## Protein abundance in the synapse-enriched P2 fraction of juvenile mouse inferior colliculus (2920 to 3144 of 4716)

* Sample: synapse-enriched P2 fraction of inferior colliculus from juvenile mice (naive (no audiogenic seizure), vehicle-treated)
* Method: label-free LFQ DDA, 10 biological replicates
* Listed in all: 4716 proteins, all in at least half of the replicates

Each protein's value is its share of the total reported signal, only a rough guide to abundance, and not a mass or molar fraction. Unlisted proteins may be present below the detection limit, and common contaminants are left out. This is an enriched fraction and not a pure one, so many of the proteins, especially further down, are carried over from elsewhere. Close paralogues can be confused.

| Gene | Protein name | Abundance (ppm) | Usual location |
| --- | --- | --- | --- |
| Osbpl10 | Oxysterol-binding protein-related protein 10 | 31 | cytoplasm and cytoskeleton |
| Ipo9 | Importin-9 | 31 | cytoplasm and nucleus |
| Rpp14 | Hydroxyacyl-thioester dehydratase type 2 | 31 |  |
| Cpt1a | Carnitine O-palmitoyltransferase 1, liver isoform | 31 | mitochondrion |
| Syvn1 | E3 ubiquitin-protein ligase synoviolin | 31 | endoplasmic reticulum |
| Ndufaf5 | Arginine-hydroxylase NDUFAF5, mitochondrial | 31 | mitochondrion |
| Exoc4 | Exocyst complex component 4 | 31 | midbody and midbody ring |
| Rbm28 | RNA-binding protein 28 | 31 | nucleus and nucleolus |
| Braf | Serine/threonine-protein kinase B-raf | 31 | nucleus and cytoplasm |
| Plcl2 | Inactive phospholipase C-like protein 2 | 30 | cytoplasm |
| Gmppb | Mannose-1-phosphate guanylyltransferase catalytic subunit beta | 30 | cytoplasm |
| Pip4k2c | Phosphatidylinositol 5-phosphate 4-kinase type-2 gamma | 30 | endoplasmic reticulum and cytoplasm |
| Efnb3 | Ephrin-B3 | 30 | membrane |
| Plcg1 | 1-phosphatidylinositol 4,5-bisphosphate phosphodiesterase gamma-1 | 30 | cell projection and lamellipodium |
| Spon1 | Spondin-1 | 30 | secreted and extracellular space |
| Dnajc19 | Mitochondrial import inner membrane translocase subunit TIM14 | 30 | mitochondrion |
| Cyfip1 | Cytoplasmic FMR1-interacting protein 1 | 30 | cytoplasm and perinuclear region |
| Rab3b | Ras-related protein Rab-3B | 30 | cell membrane and Golgi |
| Coa6 | Cytochrome c oxidase assembly factor 6 homolog | 30 | mitochondrion |
| Mtss2 | Protein MTSS 2 | 30 | cytoplasm and cell projection |
| Abcf1 | ATP-binding cassette sub-family F member 1 | 30 | cytoplasm and nucleus |
| Mrps28 | Small ribosomal subunit protein bS1m | 30 | mitochondrion |
| Thnsl1 | Threonine synthase-like 1 | 30 |  |
| Apc | Adenomatous polyposis coli protein | 30 | cell junction and adherens junction |
| Rnmt | mRNA cap guanine-N(7) methyltransferase | 30 | nucleus |
| Svip | Small VCP/p97-interacting protein | 30 | membrane and smooth endoplasmic reticulum membrane |
| Afdn | Afadin | 30 | cell junction and adherens junction |
| Mrpl3 | Large ribosomal subunit protein uL3m | 30 | mitochondrion |
| Alyref/Alyref2 | THO complex subunit 4 | 30 | nucleus and cytoplasm |
| Zw10 | Centromere/kinetochore protein zw10 homolog | 30 | cytoplasm and endoplasmic reticulum |
| Bag6 | Large proline-rich protein BAG6 | 30 | cytoplasm and cytosol |
| Shank1 | SH3 and multiple ankyrin repeat domains protein 1 | 30 | cytoplasm and synapse |
| Dpp9 | Dipeptidyl peptidase 9 | 30 | cytoplasm and cytosol |
| Kif5a | Kinesin heavy chain isoform 5A | 30 | cytoplasm and perinuclear region |
| Golga2 | Golgin subfamily A member 2 | 30 | Golgi and endoplasmic reticulum |
| Atp8a2 | Phospholipid-transporting ATPase IB | 30 | membrane and Golgi |
| Cntn6 | Contactin-6 | 30 | cell membrane |
| Ctps1 | CTP synthase 1 | 30 | cytoplasm and cytosol |
| Synpo | Synaptopodin | 30 | cytoplasm and cytoskeleton |
| Dnajb2 | DnaJ homolog subfamily B member 2 | 30 | cytoplasm and nucleus |
| Tmub1 | Transmembrane and ubiquitin-like domain-containing protein 1 | 30 | membrane and postsynaptic cell membrane |
| Puf60 | Poly(U)-binding-splicing factor PUF60 | 30 | nucleus |
| Dtd2 | D-aminoacyl-tRNA deacylase 2 | 30 | cytoplasm |
| Atcay | Caytaxin | 30 | cell projection and axon |
| Vamp7 | Vesicle-associated membrane protein 7 | 30 | cytoplasmic vesicle and secretory vesicle membrane |
| Mrps23 | Small ribosomal subunit protein mS23 | 30 | mitochondrion |
| Atrn | Attractin | 30 | cell membrane |
| Mrpl16 | Large ribosomal subunit protein uL16m | 30 | mitochondrion |
| Ankrd29 | Ankyrin repeat domain 29 | 30 |  |
| Mrps2 | Small ribosomal subunit protein uS2m | 30 | mitochondrion |
| Selenoo | Protein adenylyltransferase SelO, mitochondrial | 30 | mitochondrion |
| Nt5m | 5'(3')-deoxyribonucleotidase, mitochondrial | 30 | mitochondrion |
| Prkag2 | 5'-AMP-activated protein kinase subunit gamma-2 | 29 |  |
| Zyx | Zyxin | 29 | cytoplasm and cytoskeleton |
| Dcun1d1 | DCN1-like protein 1 | 29 | nucleus and cytoplasm |
| Adar | Double-stranded RNA-specific adenosine deaminase | 29 | cytoplasm and nucleus |
| Vps33b | Vacuolar protein sorting-associated protein 33B | 29 | late endosome membrane and lysosome |
| Gfer | FAD-linked sulfhydryl oxidase ALR | 29 | mitochondrion |
| Extl2 | Exostosin-like 2 | 29 | endoplasmic reticulum |
| Kpna1 | Importin subunit alpha-5 | 29 | cytoplasm and nucleus |
| Serpina1a/Serpina1c | Alpha-1-antitrypsin 1-1 | 29 | secreted |
| Gpsm1 | G-protein-signaling modulator 1 | 29 | cytoplasm and cytosol |
| Ubxn1 | UBX domain-containing protein 1 | 29 | cytoplasm |
| Nacad | NAC-alpha domain-containing protein 1 | 29 | cytoplasm and nucleus |
| Mrpl55 | Large ribosomal subunit protein mL55 | 29 | mitochondrion |
| Sumo3 | Small ubiquitin-related modifier 3 | 29 | cytoplasm and nucleus |
| Dock9 | Dedicator of cytokinesis protein 9 | 29 | endomembrane system |
| Edc4 | Enhancer of mRNA-decapping protein 4 | 29 | cytoplasm and p-body |
| Gspt2 | Eukaryotic peptide chain release factor GTP-binding subunit ERF3B | 29 | cytoplasm |
| Hmgb3 | High mobility group protein B3 | 29 | nucleus and chromosome |
| Ppfia4 | Liprin-alpha 4 | 29 |  |
| Eefsec | Selenocysteine-specific elongation factor | 29 | cytoplasm and nucleus |
| Ttc3 | E3 ubiquitin-protein ligase TTC3 | 29 | nucleus and cytoplasm |
| Grid1 | Glutamate receptor ionotropic, delta-1 | 29 | postsynaptic cell membrane |
| Mast1 | Microtubule-associated serine/threonine-protein kinase 1 | 29 | cell membrane and cytoplasm |
| Fam131b | Protein FAM131B | 29 |  |
| Lysmd1 | LysM and putative peptidoglycan-binding domain-containing protein 1 | 29 |  |
| Ccar2 | Cell cycle and apoptosis regulator protein 2 | 29 | nucleus and cytoplasm |
| Lrrc4b | Leucine-rich repeat-containing protein 4B | 29 | membrane and presynaptic cell membrane |
| Gatb | Glutamyl-tRNA(Gln) amidotransferase subunit B, mitochondrial | 29 | mitochondrion |
| Lrrc40 | Leucine-rich repeat-containing protein 40 | 29 |  |
| Vps36 | Vacuolar protein-sorting-associated protein 36 | 29 | cytoplasm and endosome |
| Strn4 | Striatin-4 | 29 | cytoplasm and membrane |
| Pomgnt2 | Protein O-linked-mannose beta-1,4-N-acetylglucosaminyltransferase 2 | 29 | endoplasmic reticulum |
| Ferry3 | FERRY endosomal RAB5 effector complex subunit 3 | 29 | cytoplasm and early endosome |
| Cmpk2 | UMP-CMP kinase 2, mitochondrial | 29 | mitochondrion |
| Kcnh7 | Voltage-gated inwardly rectifying potassium channel KCNH7 | 29 | cell membrane |
| Epb41 | Protein 4.1 | 29 | nucleus and cytoplasm |
| Tmpo | Lamina-associated polypeptide 2, isoforms beta/delta/epsilon/gamma | 29 | nucleus and chromosome |
| Hnrnpul2 | Heterogeneous nuclear ribonucleoprotein U-like protein 2 | 29 | nucleus |
| Degs1 | Sphingolipid delta(4)-desaturase DES1 | 29 | mitochondrion and endoplasmic reticulum |
| Ppm1h | Protein phosphatase 1H | 29 | nucleus and cytoplasm |
| Dip2c | Dip2c protein | 29 |  |
| Wdr11 | WD repeat-containing protein 11 | 29 | cytoplasm and cytoskeleton |
| Vasp | Vasodilator-stimulated phosphoprotein | 29 | cytoplasm and cytoskeleton |
| Commd2 | COMM domain-containing protein 2 | 29 | cytoplasm |
| Vamp3 | Vesicle-associated membrane protein 3 | 29 | early endosome membrane and recycling endosome membrane |
| Flad1 | FAD synthase | 29 | cytoplasm |
| Babam2 | BRISC and BRCA1-A complex member 2 | 29 | cytoplasm and nucleus |
| Cpt1c | Palmitoyl thioesterase CPT1C | 29 | synapse and cell projection |
| Ide | Insulin-degrading enzyme | 29 | cytoplasm and cytosol |
| Mrpl18 | Large ribosomal subunit protein uL18m | 29 | mitochondrion |
| Map9 | Microtubule-associated protein 9 | 28 | cytoplasm and cytoskeleton |
| Mrps18b | Small ribosomal subunit protein mS40 | 28 | mitochondrion |
| Nckipsd | NCK-interacting protein with SH3 domain | 28 | nucleus |
| Higd1a | HIG1 domain family member 1A, mitochondrial | 28 | mitochondrion |
| Parp1 | Poly [ADP-ribose] polymerase | 28 |  |
| Snx14 | Sorting nexin-14 | 28 | lysosome and late endosome membrane |
| Sec11c | Signal peptidase complex catalytic subunit SEC11C | 28 | endoplasmic reticulum |
| Endog | Endonuclease G, mitochondrial | 28 | mitochondrion |
| Enoph1 | Enolase-phosphatase E1 | 28 | cytoplasm and nucleus |
| Pnpla6 | Patatin-like phospholipase domain-containing protein 6 | 28 | endoplasmic reticulum |
| Mrpl13 | Large ribosomal subunit protein uL13m | 28 | mitochondrion |
| Prmt8 | Protein arginine N-methyltransferase 8 | 28 | cell membrane |
| Nbdy | Negative regulator of P-body association | 28 |  |
| Mgrn1 | E3 ubiquitin-protein ligase MGRN1 | 28 | early endosome and cytoplasm |
| Kcnma1 | Calcium-activated potassium channel subunit alpha-1 | 28 | cell membrane |
| Serpinb6 | Serpin B6 | 28 | cytoplasm |
| Pkp4 | Plakophilin-4 | 28 | cell junction and desmosome |
| Igsf21 | Immunoglobulin superfamily member 21 | 28 | postsynaptic cell membrane |
| Plxna3 | Plexin-A3 | 28 | cell membrane |
| Cpd | Carboxypeptidase D | 28 | cell membrane |
| Npl | N-acetylneuraminate lyase | 28 | cytoplasm |
| Dpy19l3 | Protein C-mannosyl-transferase DPY19L3 | 28 | endoplasmic reticulum |
| Plcl1 | Inactive phospholipase C-like protein 1 | 28 | cytoplasm |
| Lmna | Prelamin-A/C | 28 | nucleus and nucleoplasm |
| Ablim1 | Actin-binding LIM protein 1 | 28 | cytoplasm and cytoskeleton |
| Hmgcs2 | Hydroxymethylglutaryl-CoA synthase, mitochondrial | 28 | mitochondrion |
| Mcam | Cell surface glycoprotein MUC18 | 28 | membrane |
| Arpp21 | cAMP-regulated phosphoprotein 21 | 28 | cytoplasm |
| Tmem43 | Transmembrane protein 43 | 28 | endoplasmic reticulum and nucleus |
| Pitpnb | Phosphatidylinositol transfer protein beta isoform | 28 | Golgi and endoplasmic reticulum |
| Nptx2 | Neuronal pentraxin-2 | 28 | secreted |
| Syap1 | Synapse-associated protein 1 | 28 | cytoplasm and perinuclear region |
| Camsap2 | Calmodulin-regulated spectrin-associated protein 2 | 28 | cytoplasm and cytoskeleton |
| Dnajb1 | DnaJ homolog subfamily B member 1 | 28 | cytoplasm and nucleus |
| Pgm2 | Phosphopentomutase | 28 | cytoplasm and cytosol |
| Lrrfip2 | Leucine-rich repeat flightless-interacting protein 2 | 28 |  |
| Pik3r4 | Phosphoinositide 3-kinase regulatory subunit 4 | 28 | late endosome and cytoplasmic vesicle |
| Alpl | Alkaline phosphatase, tissue-nonspecific isozyme | 28 | cell membrane and extracellular vesicle membrane |
| Syt5 | Synaptotagmin-5 | 28 | cytoplasmic vesicle and secretory vesicle |
| Mrpl22 | Large ribosomal subunit protein uL22m | 28 | mitochondrion |
| Appl2 | DCC-interacting protein 13-beta | 28 | early endosome membrane and nucleus |
| Ccdc88a | Girdin | 28 | cell membrane and cytoplasm |
| Agap1 | Arf-GAP with GTPase, ANK repeat and PH domain-containing protein 1 | 28 | cytoplasm |
| Triap1 | TP53-regulated inhibitor of apoptosis 1 | 28 | mitochondrion |
| Dhrs7b | Dehydrogenase/reductase SDR family member 7B | 28 | endoplasmic reticulum |
| Celf4 | CUGBP Elav-like family member 4 | 28 | nucleus and cytoplasm |
| Timm10b | Mitochondrial import inner membrane translocase subunit Tim10 B | 28 | mitochondrion |
| Sgsm1 | Small G protein signaling modulator 1 | 28 | Golgi and cytoplasm |
| Scrib | Protein scribble homolog | 28 | cell membrane and cell junction |
| Tmem126a | Transmembrane protein 126A | 28 | mitochondrion |
| Snrpf | Small nuclear ribonucleoprotein F | 28 | cytoplasm and cytosol |
| Use1 | Vesicle transport protein USE1 | 28 | endoplasmic reticulum |
| Prkaa1 | 5'-AMP-activated protein kinase catalytic subunit alpha-1 | 28 | cytoplasm and nucleus |
| Ppm1b | Protein phosphatase 1B | 28 | cytoplasm and cytosol |
| Ago1 | Protein argonaute-1 | 28 | cytoplasm and p-body |
| Rab15 | Ras-related protein Rab-15 | 28 | cell membrane |
| Cnot4 | CCR4-NOT transcription complex subunit 4 | 28 | cytoplasm and nucleus |
| Pdpr | Pyruvate dehydrogenase phosphatase regulatory subunit, mitochondrial | 28 | mitochondrion |
| Irgq | Immunity-related GTPase family Q protein | 27 | lysosome and cytoplasmic vesicle |
| Synj2 | Synaptojanin-2 | 27 | cytoplasm and cell membrane |
| Chmp1a | Charged multivesicular body protein 1a | 27 | cytoplasm and endosome membrane |
| Serpinb1a | Leukocyte elastase inhibitor A | 27 | secreted and cytoplasm |
| Rbbp4 | Histone-binding protein RBBP4 | 27 | nucleus and chromosome |
| Arl15 | ADP-ribosylation factor-like protein 15 | 27 |  |
| Fam171a1 | Family with sequence similarity 171, member A1 | 27 |  |
| Trappc12 | Trafficking protein particle complex subunit 12 | 27 | endoplasmic reticulum and nucleus |
| Irs2 | Insulin receptor substrate 2 | 27 | cytoplasm and cytosol |
| Snx16 | Sorting nexin-16 | 27 | early endosome membrane and late endosome membrane |
| Rragc/Rragd | Ras-related GTP-binding protein C | 27 | cytoplasm and nucleus |
| Sdf2l1 | Stromal cell-derived factor 2-like protein 1 | 27 | endoplasmic reticulum |
| C2cd5 | C2 domain-containing protein 5 | 27 | cytoplasmic vesicle membrane and cytoplasm |
| Mrpl24 | Large ribosomal subunit protein uL24m | 27 | mitochondrion |
| Ctage5 | Melanoma inhibitory activity protein 2 | 27 |  |
| Tsr2 | Pre-rRNA-processing protein TSR2 homolog | 27 |  |
| Stk11ip | Serine/threonine-protein kinase 11-interacting protein | 27 | cytoplasm |
| Adgrb1 | Adhesion G protein-coupled receptor B1 | 27 | cell membrane and cell projection |
| Trappc8 | Trafficking protein particle complex 8 | 27 |  |
| Hdac6 | Protein deacetylase HDAC6 | 27 | cytoplasm and cytoskeleton |
| Mrps25 | Small ribosomal subunit protein mS25 | 27 | mitochondrion |
| Mtmr2 | Phosphatidylinositol-3,5-bisphosphate 3-phosphatase MTMR2 | 27 | cytoplasm and early endosome membrane |
| Myo1b | Unconventional myosin-Ib | 27 |  |
| Fam91a1 | Protein FAM91A1 | 27 | Golgi and cytoplasmic vesicle |
| Asl | Argininosuccinate lyase | 27 |  |
| Dnajc8 | DnaJ homolog subfamily C member 8 | 27 | nucleus |
| Arvcf | Splicing regulator ARVCF | 27 | cell junction and adherens junction |
| Stx8 | Syntaxin-8 | 27 | membrane |
| Fdxr | NADPH:adrenodoxin oxidoreductase, mitochondrial | 27 | mitochondrion |
| Mrps7 | Small ribosomal subunit protein uS7m | 27 | mitochondrion |
| Rmdn1 | Regulator of microtubule dynamics protein 1 | 27 | cytoplasm and cytoskeleton |
| Snx17 | Sorting nexin-17 | 27 | cytoplasm and early endosome |
| Abhd17b | Alpha/beta hydrolase domain-containing protein 17B | 27 | cell membrane and recycling endosome membrane |
| Pcbd1 | Pterin-4-alpha-carbinolamine dehydratase | 27 | cytoplasm and nucleus |
| Cetn2 | Centrin-2 | 27 | cytoplasm and cytoskeleton |
| Nudt9 | ADP-ribose pyrophosphatase, mitochondrial | 27 | mitochondrion |
| Ctsz | Cathepsin Z | 27 | lysosome |
| Ube2z | Ubiquitin-conjugating enzyme E2 Z | 27 | cytoplasm and nucleus |
| Trpv2 | Transient receptor potential cation channel subfamily V member 2 | 27 | cell membrane and cytoplasm |
| Mrpl21 | Large ribosomal subunit protein bL21m | 27 | mitochondrion |
| Synj2bp | Synaptojanin-2-binding protein | 27 | mitochondrion and cytoplasm |
| Eml1 | Echinoderm microtubule-associated protein-like 1 | 27 | cytoplasm and perinuclear region |
| Vps13d | Vacuolar protein sorting 13D | 27 |  |
| Zfr2 | Zinc finger RNA binding protein 2 | 27 |  |
| Uck1 | Uridine-cytidine kinase 1 | 27 |  |
| Camk4 | Calcium/calmodulin-dependent protein kinase type IV | 27 | cytoplasm and nucleus |
| Hcfc1 | Host cell factor 1 | 27 | nucleus and cytoplasm |
| Pitpnm3 | Membrane-associated phosphatidylinositol transfer protein 3 | 27 | endomembrane system |
| Arhgdib | Rho GDP-dissociation inhibitor 2 | 27 | cytoplasm and cytosol |
| Rhof | Rho-related GTP-binding protein RhoF | 27 | cell membrane and cytoplasm |
| Nudt12 | NAD-capped RNA hydrolase NUDT12 | 27 | cytoplasm and peroxisome |
| Shoc2 | Leucine-rich repeat protein SHOC-2 | 27 | cytoplasm and nucleus |
| Golga3 | Golgin subfamily A member 3 | 27 | cytoplasm and Golgi |
| Supv3l1 | ATP-dependent RNA helicase SUPV3L1, mitochondrial | 27 | nucleus and mitochondrion |
| Rnf13 | E3 ubiquitin-protein ligase RNF13 | 27 | endoplasmic reticulum and late endosome membrane |
| Aatk | Serine/threonine-protein kinase LMTK1 | 27 | membrane and cytoplasm |
| Coro6 | Coronin-6 | 27 |  |
| Reps1 | RalBP1-associated Eps domain-containing protein 1 | 27 | membrane and clathrin-coated pit |
| Slc25a46 | Mitochondrial outer membrane protein SLC25A46 | 27 | mitochondrion |
| Rgma | Repulsive guidance molecule A | 27 | cell membrane |
| Luc7l3 | Luc7-like protein 3 | 27 | nucleus |
| Nenf | Neudesin | 27 | secreted and extracellular space |
| Abcb9 | ABC-type oligopeptide transporter ABCB9 | 27 | lysosome |
| Retreg2 | Reticulophagy regulator 2 | 27 | endoplasmic reticulum |
| Usp19 | Ubiquitin carboxyl-terminal hydrolase 19 | 27 | endoplasmic reticulum |